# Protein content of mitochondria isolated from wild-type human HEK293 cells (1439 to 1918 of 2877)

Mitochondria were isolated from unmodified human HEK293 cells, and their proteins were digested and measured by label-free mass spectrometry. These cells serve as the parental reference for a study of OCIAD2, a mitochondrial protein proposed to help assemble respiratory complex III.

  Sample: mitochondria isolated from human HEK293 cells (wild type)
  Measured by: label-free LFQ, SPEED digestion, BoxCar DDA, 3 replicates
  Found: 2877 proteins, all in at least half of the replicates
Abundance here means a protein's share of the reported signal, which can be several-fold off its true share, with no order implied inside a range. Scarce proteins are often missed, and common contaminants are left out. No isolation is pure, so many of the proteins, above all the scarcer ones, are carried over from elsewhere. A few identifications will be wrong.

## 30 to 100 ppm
Symbol	Protein name
ABCF2	ATP-binding cassette sub-family F member 2
ABHD12	Lysophosphatidylserine lipase ABHD12
ACADS	Short-chain specific acyl-CoA dehydrogenase, mitochondrial
ACOT8	Acyl-coenzyme A thioesterase 8
ACSF3	Malonate--CoA ligase ACSF3, mitochondrial
ACSL1	Long-chain-fatty-acid--CoA ligase 1
ACTL6A	Actin-like protein 6A
ADD2	Beta-adducin
ADD3	Gamma-adducin
ADGRE5	Adhesion G protein-coupled receptor E5
ADSS2	Adenylosuccinate synthetase isozyme 2
AHCYL1	S-adenosylhomocysteine hydrolase-like protein 1
AIMP2	Aminoacyl tRNA synthase complex-interacting multifunctional protein 2
AKR1A1	Aldo-keto reductase family 1 member A1
AKT2	RAC-beta serine/threonine-protein kinase
ANO6	Anoctamin-6
AP1B1	AP-1 complex subunit beta-1
AP1G1	AP-1 complex subunit gamma-1
AP2S1	AP-2 complex subunit sigma
AP3B1	AP-3 complex subunit beta-1
APLP2	Amyloid beta precursor like protein 2
APRT	Adenine phosphoribosyltransferase
ARF4	ADP-ribosylation factor 4
ARF6	ADP-ribosylation factor 6
ARG2	Arginase-2, mitochondrial
ARHGEF2	Rho guanine nucleotide exchange factor 2
ARMC1	Armadillo repeat-containing protein 1
ARMC10	Armadillo repeat-containing protein 10
ARPC5	Actin-related protein 2/3 complex subunit 5
ARSB	Arylsulfatase B
ATL2	Atlastin-2
ATL3	Atlastin-3
ATP6V1D	V-type proton ATPase subunit D
ATP6V1F	V-type proton ATPase subunit F
ATP6V1H	V-type proton ATPase subunit H
ATXN2L	Ataxin-2-like protein
B3GLCT	Beta-1,3-glucosyltransferase
B4GAT1	Beta-1,4-glucuronyltransferase 1
BORCS6	BLOC-1-related complex subunit 6
BRI3BP	BRI3-binding protein
BRIX1	Ribosome biogenesis protein BRX1 homolog
BUB3	Mitotic checkpoint protein BUB3
CAMK2D	Calcium/calmodulin-dependent protein kinase type II subunit delta
CAPNS1	Calpain small subunit 1
CARHSP1	Calcium-regulated heat-stable protein 1
CAV1	Caveolin-1
CBR4	3-oxoacyl-[acyl-carrier-protein] reductase
CBX3	Chromobox protein homolog 3
CCDC50	Coiled-coil domain-containing protein 50
CCNY	Cyclin-Y
CD109	CD109 antigen
CD47	Leukocyte surface antigen CD47
CD63	CD63 antigen
CDC37	Hsp90 co-chaperone Cdc37
CHD4	Chromodomain-helicase-DNA-binding protein 4
CHID1	Chitinase domain-containing protein 1
CHMP6	Charged multivesicular body protein 6
CHORDC1	Cysteine and histidine-rich domain-containing protein 1
CHP1	Calcineurin B homologous protein 1
CLINT1	Clathrin interactor 1
CLPTM1	Putative lipid scramblase CLPTM1
CNBP	CCHC-type zinc finger nucleic acid binding protein
CNDP2	Cytosolic non-specific dipeptidase
CNOT1	CCR4-NOT transcription complex subunit 1
COPS5	COP9 signalosome complex subunit 5
COQ3	Ubiquinone biosynthesis O-methyltransferase, mitochondrial
COQ6	Ubiquinone biosynthesis monooxygenase COQ6, mitochondrial
COQ7	NADPH-dependent 3-demethoxyubiquinone 3-hydroxylase, mitochondrial
COX19	Cytochrome c oxidase assembly protein COX19
COX7A2L	Cytochrome c oxidase subunit 7A2-like, mitochondrial
CPNE1	Copine-1
CPSF6	Cleavage and polyadenylation specificity factor subunit 6
CRTAP	Cartilage-associated protein
CSK	Tyrosine-protein kinase CSK
CSNK1G3	Casein kinase I isoform gamma-3
CUL1	Cullin-1
DAD1	Dolichyl-diphosphooligosaccharide--protein glycosyltransferase subunit DAD1
DAZAP1	DAZ-associated protein 1
DBNL	Drebrin-like protein
DDT/DDTL	D-dopachrome decarboxylase
DECR1	2,4-dienoyl-CoA reductase [(3E)-enoyl-CoA-producing], mitochondrial
DGUOK	Deoxyguanosine kinase, mitochondrial
DHCR7	7-dehydrocholesterol reductase
DHODH	Dihydroorotate dehydrogenase (quinone), mitochondrial
DHRS7B	Dehydrogenase/reductase SDR family member 7B
DIAPH1	Protein diaphanous homolog 1
DNAAF5	Dynein axonemal assembly factor 5
DNAJC19	Mitochondrial import inner membrane translocase subunit TIM14
DNAJC3	DnaJ homolog subfamily C member 3
DNMT1	DNA (cytosine-5)-methyltransferase 1
DOCK11	Dedicator of cytokinesis protein 11
DPY30	Protein dpy-30 homolog
DPYSL2	Dihydropyrimidinase-related protein 2
DST	Dystonin
DSTN	Destrin
DTNA	Dystrobrevin alpha
DUT	Deoxyuridine 5'-triphosphate nucleotidohydrolase, mitochondrial
DYNC1LI2	Cytoplasmic dynein 1 light intermediate chain 2
DYNLL1	Dynein light chain 1, cytoplasmic
DYNLRB1/DYNLRB2	Dynein light chain roadblock-type 1
ECE1	Endothelin-converting enzyme 1
EDF1	Endothelial differentiation-related factor 1
EEF1E1	Eukaryotic translation elongation factor 1 epsilon-1
EHD4	EH domain-containing protein 4
EHHADH	Peroxisomal bifunctional enzyme
EIF1/EIF1B	Eukaryotic translation initiation factor 1
EIF1AX/EIF1AY	Eukaryotic translation initiation factor 1A, X-chromosomal
EIF2S1	Eukaryotic translation initiation factor 2 subunit 1
EIF2S2	Eukaryotic translation initiation factor 2 subunit 2
EIF3D	Eukaryotic translation initiation factor 3 subunit D
EIF3E	Eukaryotic translation initiation factor 3 subunit E
EIF3G	Eukaryotic translation initiation factor 3 subunit G
EIF3L	Eukaryotic translation initiation factor 3 subunit L
EIF4H	Eukaryotic translation initiation factor 4H
EIF5	Eukaryotic translation initiation factor 5
ELAVL1	ELAV-like protein 1
EMC10	ER membrane protein complex subunit 10
EPHA7	Ephrin type-A receptor 7
EPN1	Epsin-1
ERLEC1	Endoplasmic reticulum lectin 1
ERMP1	Endoplasmic reticulum metallopeptidase 1
ERO1B	ERO1-like protein beta
ETHE1	Persulfide dioxygenase ETHE1, mitochondrial
EXOC3	Exocyst complex component 3
F11R	Junctional adhesion molecule A
FABP5	Fatty acid-binding protein 5
FADS1	Acyl-CoA (8-3)-desaturase
FADS2	Acyl-CoA 6-desaturase
FAM20B	Glycosaminoglycan xylosylkinase
FARP2	FERM, ARHGEF and pleckstrin domain-containing protein 2
FARS2	Phenylalanine--tRNA ligase, mitochondrial
FDPS	Farnesyl pyrophosphate synthase
FDX1	Adrenodoxin, mitochondrial
FDX2	Ferredoxin-2, mitochondrial
FEN1	Flap endonuclease 1
FHL1	Four and a half LIM domains protein 1
FHOD1	FH1/FH2 domain-containing protein 1
FIS1	Mitochondrial fission 1 protein
FKBP11	Peptidyl-prolyl cis-trans isomerase FKBP11
FKBP2	Peptidyl-prolyl cis-trans isomerase FKBP2
FKBP7	Peptidyl-prolyl cis-trans isomerase FKBP7
FMNL2	Formin-like protein 2
FNDC3A	Fibronectin type-III domain-containing protein 3A
FOXRED1	FAD-dependent oxidoreductase domain-containing protein 1
FSCN1	Fascin
FUBP3	Far upstream element-binding protein 3
FUCA2	Plasma alpha-L-fucosidase
FUS	RNA-binding protein FUS
FXR1	RNA-binding protein FXR1
FXR2	RNA-binding protein FXR2
G3BP2	Ras GTPase-activating protein-binding protein 2
G6PD	Glucose-6-phosphate 1-dehydrogenase
GALNT7	N-acetylgalactosaminyltransferase 7
GATC	Glutamyl-tRNA(Gln) amidotransferase subunit C, mitochondrial
GCAT	2-amino-3-ketobutyrate coenzyme A ligase, mitochondrial
GDAP1	Ganglioside-induced differentiation-associated protein 1
GDPD1	Lysophospholipase D GDPD1
GET3	ATPase GET3
GIT1	ARF GTPase-activating protein GIT1
GLOD4	Glyoxalase domain-containing protein 4
GM2A	Ganglioside GM2 activator
GMFB	Glia maturation factor beta
GNG4	Guanine nucleotide-binding protein G(I)/G(S)/G(O) subunit gamma-4
GOLGA3	Golgin subfamily A member 3
GOLM1	Golgi membrane protein 1
GOSR2	Golgi SNAP receptor complex member 2
GOT1	Aspartate aminotransferase, cytoplasmic
GPC4	Glypican-4
GPX1	Glutathione peroxidase 1
GRAMD1A	Protein Aster-A
GRK6	G protein-coupled receptor kinase 6
GSK3A	Glycogen synthase kinase-3 alpha
GUF1	Translation factor GUF1, mitochondrial
H1-10	Histone H1.10
HDDC2	5'-deoxynucleotidase HDDC2
HEBP1	Heme-binding protein 1
HGS	Hepatocyte growth factor-regulated tyrosine kinase substrate
HIP1R	Huntingtin-interacting protein 1-related protein
HK2	Hexokinase-2
HLA-C	HLA class I histocompatibility antigen, C alpha chain
HMGCL	Hydroxymethylglutaryl-CoA lyase, mitochondrial
HS2ST1	Heparan sulfate 2-O-sulfotransferase 1
HSCB	Iron-sulfur cluster co-chaperone protein HscB
HSPA13	Heat shock 70 kDa protein 13
HTRA2	Serine protease HTRA2, mitochondrial
HYCC1	Hyccin
IBA57	Iron-sulfur cluster assembly factor IBA57, mitochondrial
IDE	Insulin-degrading enzyme
IGF1R	Insulin-like growth factor 1 receptor
IKBIP	Inhibitor of nuclear factor kappa-B kinase-interacting protein
IPO4	Importin-4
IQGAP3	Ras GTPase-activating-like protein IQGAP3
ISCA2	Iron-sulfur cluster assembly 2 homolog, mitochondrial
ISCU	Iron-sulfur cluster assembly enzyme ISCU
ISYNA1	Inositol-3-phosphate synthase 1
ITGA1	Integrin alpha-1
KIAA2013	Uncharacterized protein KIAA2013
KIDINS220	Kinase D-interacting substrate of 220 kDa
KIF11	Kinesin-like protein KIF11
KIF14	Kinesin-like protein KIF14
KPNA6/KPNA5	Importin subunit alpha-7
KRAS	GTPase KRas
KRT19	Keratin, type I cytoskeletal 19
L2HGDH	L-2-hydroxyglutarate dehydrogenase, mitochondrial
LACTB	Serine beta-lactamase-like protein LACTB, mitochondrial
LAMTOR3	Ragulator complex protein LAMTOR3
LAMTOR4	Ragulator complex protein LAMTOR4
LCLAT1	Lysocardiolipin acyltransferase 1
LMAN2L	VIP36-like protein
LMF2	Lipase maturation factor 2
LMNB2	Lamin-B2
LONP2	Lon protease homolog 2, peroxisomal
LRCH3	DISP complex protein LRCH3
LRRC47	Leucine-rich repeat-containing protein 47
LRRC8A	Volume-regulated anion channel subunit LRRC8A
LRRC8C	Volume-regulated anion channel subunit LRRC8C
LTA4H	Leukotriene A-4 hydrolase
LUC7L2	Putative RNA-binding protein Luc7-like 2
LYPLA1	Acyl-protein thioesterase 1
LYPLAL1	Lysophospholipase-like protein 1
MAN1A1	Mannosyl-oligosaccharide 1,2-alpha-mannosidase IA
MAN1A2	Mannosyl-oligosaccharide 1,2-alpha-mannosidase IB
MAN2A1	Alpha-mannosidase 2
MAP1LC3B/MAP1LC3B2/MAP1LC3A	Microtubule-associated protein 1 light chain 3 beta
MAP4	Microtubule-associated protein 4
MAP4K4	non-specific serine/threonine protein kinase
MAPK1	Mitogen-activated protein kinase 1
MAPRE1	Microtubule-associated protein RP/EB family member 1
MCTS1/MCTS2	Malignant T-cell-amplified sequence 1
MDC1	Mediator of DNA damage checkpoint protein 1
MEAK7	MTOR-associated protein MEAK7
MECR	Enoyl-[acyl-carrier-protein] reductase, mitochondrial
METTL15	12S rRNA N(4)-cytidine methyltransferase METTL15
MFN1	Mitofusin-1
MGST3	Glutathione S-transferase 3, mitochondrial
MIA2	Melanoma inhibitory activity protein 2
MICU2	Calcium uptake protein 2, mitochondrial
MIGA1	Mitoguardin 1
MMS19	MMS19 nucleotide excision repair protein homolog
MOXD1	DBH-like monooxygenase protein 1
MPDZ	Multiple PDZ domain protein
MPP1	55 kDa erythrocyte membrane protein
MPZL1	Myelin protein zero-like protein 1
MRPL18	Large ribosomal subunit protein uL18m
MRPL22	Large ribosomal subunit protein uL22m
MRPL34	Large ribosomal subunit protein bL34m
MRPL43	Large ribosomal subunit protein mL43
MRPL51	Large ribosomal subunit protein mL51
MRPS18C	Small ribosomal subunit protein bS18m
MRPS21	Small ribosomal subunit protein bS21m
MRPS24	Small ribosomal subunit protein uS3m
MSH6	DNA mismatch repair protein Msh6
MT-ATP8	ATP synthase F(0) complex subunit 8
MTARC1	Mitochondrial amidoxime-reducing component 1
MTARC2	Mitochondrial amidoxime reducing component 2
MTERF3	Transcription termination factor 3, mitochondrial
MTFR1L	Mitochondrial fission regulator 1-like
MTOR	Serine/threonine-protein kinase mTOR
MTRF1L	Peptide chain release factor 1-like, mitochondrial
MYBBP1A	Myb-binding protein 1A
MYO19	Unconventional myosin-XIX
NAA25	N-alpha-acetyltransferase 25, NatB auxiliary subunit
NAMPT	Nicotinamide phosphoribosyltransferase
NAPG	Gamma-soluble NSF attachment protein
NCAPH	Condensin complex subunit 2
NDRG1	Protein NDRG1
NDUFB11	NADH dehydrogenase [ubiquinone] 1 beta subcomplex subunit 11, mitochondrial
NDUFB3	NADH dehydrogenase [ubiquinone] 1 beta subcomplex subunit 3
NDUFC2/NDUFC2-KCTD14	NADH dehydrogenase [ubiquinone] 1 subunit C2
NEU1	Sialidase-1
NFXL1	NF-X1-type zinc finger protein NFXL1
NIBAN2	Protein Niban 2
NIF3L1	NIF3-like protein 1
NISCH	Nischarin
NME4	Nucleoside diphosphate kinase, mitochondrial
NMT1	Glycylpeptide N-tetradecanoyltransferase 1
NOP56	Nucleolar protein 56
NOP58	Nucleolar protein 58
NOTCH2	Neurogenic locus notch homolog protein 2
NSUN4	5-cytosine rRNA methyltransferase NSUN4
NUP85	Nuclear pore complex protein Nup85
NUP88	Nuclear pore complex protein Nup88
NUP98	Nuclear pore complex protein Nup98-Nup96
OPA3	Optic atrophy 3 protein
OTUB1	Ubiquitin thioesterase OTUB1
PAFAH1B2	Platelet-activating factor acetylhydrolase IB subunit alpha2
PAK4	Serine/threonine-protein kinase PAK 4
PALM2AKAP2	PALM2-AKAP2 fusion protein
PARD3	Partitioning defective 3 homolog
PARVA	Alpha-parvin
PCCA	Propionyl-CoA carboxylase alpha chain, mitochondrial
PCCB	Propionyl-CoA carboxylase beta chain, mitochondrial
PCNA	Proliferating cell nuclear antigen
PCYOX1L	Prenylcysteine oxidase 1-like
PDCD10	Programmed cell death protein 10
PDIA5	Protein disulfide-isomerase A5
PDK2	[Pyruvate dehydrogenase (acetyl-transferring)] kinase isozyme 2, mitochondrial
PDP1	[Pyruvate dehydrogenase [acetyl-transferring]]-phosphatase 1, mitochondrial
PDPR	Pyruvate dehydrogenase phosphatase regulatory subunit, mitochondrial
PEF1	Peflin
PEX11B	Peroxisomal membrane protein 11B
PEX14	Peroxisomal membrane protein PEX14
PEX3	Peroxisomal biogenesis factor 3
PFAS	Phosphoribosylformylglycinamidine synthase
PFDN5	Prefoldin subunit 5
PIGK	GPI-anchor transamidase
PISD	Phosphatidylserine decarboxylase proenzyme, mitochondrial
PITPNB	Phosphatidylinositol transfer protein beta isoform
PKN2	Serine/threonine-protein kinase N2
PLBD2	Putative phospholipase B-like 2
PLS1	Plastin-1
POGLUT1	Protein O-glucosyltransferase 1
POMK	Protein O-mannose kinase
PPP1CB	Serine/threonine-protein phosphatase PP1-beta catalytic subunit
PPP1R12A	Protein phosphatase 1 regulatory subunit 12A
PREPL	Prolyl endopeptidase-like
PRKAA1	5'-AMP-activated protein kinase catalytic subunit alpha-1
PRKAG1	5'-AMP-activated protein kinase subunit gamma-1
PRKAR1A	cAMP-dependent protein kinase type I-alpha regulatory subunit
PRKAR2A	cAMP-dependent protein kinase type II-alpha regulatory subunit
PRPS1/PRPS1L1	Ribose-phosphate pyrophosphokinase 1
PSMA1	Proteasome subunit alpha type-1
PSMA7	Proteasome subunit alpha type-7
PSMC1	26S proteasome regulatory subunit 4
PSMC3	26S proteasome regulatory subunit 6A
PSMC5	26S proteasome regulatory subunit 8
PSMD1	26S proteasome non-ATPase regulatory subunit 1
PSMD2	26S proteasome non-ATPase regulatory subunit 2
PSMD6	26S proteasome non-ATPase regulatory subunit 6
PSMD7	26S proteasome non-ATPase regulatory subunit 7
PTGR3	Prostaglandin reductase 3
PTPMT1	Phosphatidylglycerophosphatase and protein-tyrosine phosphatase 1
PTPN11	Tyrosine-protein phosphatase non-receptor type 11
PTPRK	Receptor-type tyrosine-protein phosphatase kappa
PTRHD1	Putative peptidyl-tRNA hydrolase PTRHD1
PVR	Poliovirus receptor
RAB34	Ras-related protein Rab-34
RAB5A	Ras-related protein Rab-5A
RAB5B	Ras-related protein Rab-5B
RAE1	mRNA export factor RAE1
RBBP4	Histone-binding protein RBBP4
RBBP7	Histone-binding protein RBBP7
RBM3	RNA-binding protein 3
RCC1L	RCC1-like G exchanging factor-like protein
RDH10	Retinol dehydrogenase 10
RER1	Protein RER1
RMDN1	Regulator of microtubule dynamics protein 1
RPA1	Replication protein A 70 kDa DNA-binding subunit
RPA2	Replication protein A 32 kDa subunit
RPA3	Replication protein A 14 kDa subunit
RPL36	Large ribosomal subunit protein eL36
RPL37A	Large ribosomal subunit protein eL43
RPUSD3	Mitochondrial mRNA pseudouridine synthase RPUSD3
RTN3	Reticulon
S100A13	Protein S100-A13
SAR1A	Small COPII coat GTPase SAR1A
SCAMP1	Secretory carrier-associated membrane protein 1
SCARB1	Scavenger receptor class B member 1
SCCPDH	Saccharopine dehydrogenase-like oxidoreductase
SCD	Stearoyl-CoA desaturase
SDF2	Stromal cell-derived factor 2
SDHAF2	Succinate dehydrogenase assembly factor 2, mitochondrial
SEC13	Protein SEC13 homolog
SEC24A	Protein transport protein Sec24A
SEC24B	Protein transport protein Sec24B
SEC31A	Protein transport protein Sec31A
SEC61A1	Protein transport protein Sec61 subunit alpha isoform 1
SEC61B	Protein transport protein Sec61 subunit beta
SEC62	Translocation protein SEC62
SEH1L	Nucleoporin SEH1
SEPTIN10	Septin-10
SEPTIN6	Septin-6
SERPINB6	Serpin B6
SET/SETSIP	Protein SET
SF3B1	Splicing factor 3B subunit 1
SHOC2	Leucine-rich repeat protein SHOC-2
SIGMAR1	Sigma non-opioid intracellular receptor 1
SIRT5	NAD-dependent protein deacylase sirtuin-5, mitochondrial
SKP1	S-phase kinase-associated protein 1
SLC12A9	Solute carrier family 12 member 9
SLC25A10	Mitochondrial dicarboxylate carrier
SLC25A19	Mitochondrial thiamine pyrophosphate carrier
SLC25A22	Mitochondrial glutamate carrier 1
SLC2A1	Solute carrier family 2, facilitated glucose transporter member 1
SLC30A9	Proton-coupled zinc antiporter SLC30A9, mitochondrial
SLC39A6	Zinc transporter ZIP6
SLC5A6	Sodium-dependent multivitamin transporter
SLC6A15	Sodium-dependent neutral amino acid transporter B(0)AT2
SLC7A5	Large neutral amino acids transporter small subunit 1
SMARCA5	SWI/SNF-related matrix-associated actin-dependent regulator of chromatin subfamily A member 5
SMARCC1	SWI/SNF complex subunit SMARCC1
SMCHD1	Structural maintenance of chromosomes flexible hinge domain-containing protein 1
SMU1	WD40 repeat-containing protein SMU1
SNAP29	Synaptosomal-associated protein 29
SNRPD1	Small nuclear ribonucleoprotein Sm D1
SNRPE	Small nuclear ribonucleoprotein E
SNRPN/SNRPB	Small nuclear ribonucleoprotein-associated protein N
SNX2	Sorting nexin-2
SNX5	Sorting nexin-5
SPECC1L	Cytospin-A
SPTLC2	Serine palmitoyltransferase 2
SRI	Sorcin
SRM	Spermidine synthase
SRP68	Signal recognition particle subunit SRP68
SRP72	Signal recognition particle subunit SRP72
SRP9	Signal recognition particle 9 kDa protein
SRSF3	Serine/arginine-rich splicing factor 3
SSB	Lupus La protein
SSRP1	FACT complex subunit SSRP1
STAM	Signal transducing adapter molecule 1
STAU1	Double-stranded RNA-binding protein Staufen homolog 1
STEAP3	Metalloreductase STEAP3
STMN1	Stathmin
STOM	Stomatin
STRAP	Serine-threonine kinase receptor-associated protein
STX17	Syntaxin-17
STX4	Syntaxin-4
STX5	Syntaxin-5
STX8	Syntaxin-8
STXBP1	Syntaxin-binding protein 1
SUB1	Activated RNA polymerase II transcriptional coactivator p15
SUMO2/SUMO4/SUMO3	Small ubiquitin-related modifier 2
SUPT16H	FACT complex subunit SPT16
TAOK1	Serine/threonine-protein kinase TAO1
TARDBP	TAR DNA-binding protein 43
TBCA	Tubulin-specific chaperone A
TBCE	Tubulin-specific chaperone E
TCOF1	Treacle ribosome biogenesis factor 1
TES	Testin
TIMM10	Mitochondrial import inner membrane translocase subunit Tim10
TIMM21	Mitochondrial import inner membrane translocase subunit Tim21
TMEM126A	Transmembrane protein 126A
TMEM14C	Transmembrane protein 14C
TMEM205	Transmembrane protein 205
TMEM214	Transmembrane protein 214
TMEM65	Transmembrane protein 65
TMEM70	Transmembrane protein 70, mitochondrial
TMX2	Thioredoxin-related transmembrane protein 2
TMX4	Thioredoxin-related transmembrane protein 4
TNPO1	Transportin-1
TOMM5	Mitochondrial import receptor subunit TOM5 homolog
TOP1	DNA topoisomerase 1
TOR1A	Torsin-1A
TOR1AIP1	Torsin-1A-interacting protein 1
TOR1AIP2	Torsin-1A-interacting protein 2
TPD52L2	Tumor protein D54
TRIP11	Thyroid receptor-interacting protein 11
TRNT1	CCA tRNA nucleotidyltransferase 1, mitochondrial
TSG101	Tumor susceptibility gene 101 protein
TSN	Translin
TSPAN6	Tetraspanin-6
TUBB6	Tubulin beta-6 chain
TXLNA	Alpha-taxilin
TXLNG	Gamma-taxilin
TXN	Thioredoxin
U2AF1/U2AF1L4	Splicing factor U2AF 35 kDa subunit
U2AF2	Splicing factor U2AF 65 kDa subunit
UBE2D3/UBE2D2	Ubiquitin-conjugating enzyme E2 D3
UBE2M	NEDD8-conjugating enzyme Ubc12
UBQLN1	Ubiquilin-1
UBXN4	UBX domain-containing protein 4
UFC1	Ubiquitin-fold modifier-conjugating enzyme 1
UFM1	Ubiquitin-fold modifier 1
UFSP2	Ufm1-specific protease 2
UMPS	Uridine 5'-monophosphate synthase
UNC45A	Protein unc-45 homolog A
UQCC1	Ubiquinol-cytochrome c reductase complex assembly factor 1
VAMP8	Vesicle-associated membrane protein 8
VAT1	Synaptic vesicle membrane protein VAT-1 homolog
VMP1	Vacuole membrane protein 1
VPS4A	Vacuolar protein sorting-associated protein 4A
VPS4B	Vacuolar protein sorting-associated protein 4B
VWA8	von Willebrand factor A domain-containing protein 8
WASF2	Actin-binding protein WASF2
XXYLT1	Xyloside xylosyltransferase 1
YBX3	Y-box-binding protein 3
YKT6	Synaptobrevin homolog YKT6
ZC3HAV1	Zinc finger CCCH-type antiviral protein 1
ZFPL1	Zinc finger protein-like 1
ZW10	Centromere/kinetochore protein zw10 homolog